# gln-6 (glutamine synthetase), Caenorhabditis elegans

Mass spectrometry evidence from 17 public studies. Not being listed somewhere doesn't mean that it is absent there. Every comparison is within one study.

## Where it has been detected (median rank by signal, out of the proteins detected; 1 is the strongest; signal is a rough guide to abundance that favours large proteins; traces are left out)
- embryo: #260 of 1900 (1 study)
- gonad: #800 of 2700 (1 study)
- whole animal: #1500 of 5000 (3 studies, 1100 to 2600)
- whole body: #1600 of 4700 (5 studies, 500 to 2000)
- whole organism: #1700 of 4500 (5 studies, 1000 to 3000)

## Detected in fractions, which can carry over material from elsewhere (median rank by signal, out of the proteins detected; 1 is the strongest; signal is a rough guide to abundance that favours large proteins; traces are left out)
- whole animal, insoluble fraction: #740 of 3900 (1 study)

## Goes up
- 200 µg/mL silica nanoparticles vs water mock control [whole 4-day-old adult Caenorhabditis elegans EG1285 unc-47p::GFP GABAergic reporter worms]: 2.1-fold (n=6)

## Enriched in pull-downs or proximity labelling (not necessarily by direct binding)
- anti-Lys48-linked polyubiquitin IP vs anti-FLAG control IP [immunoprecipitates from wild-type Caenorhabditis elegans at day 5 of adulthood]: 3.2-fold (n=3)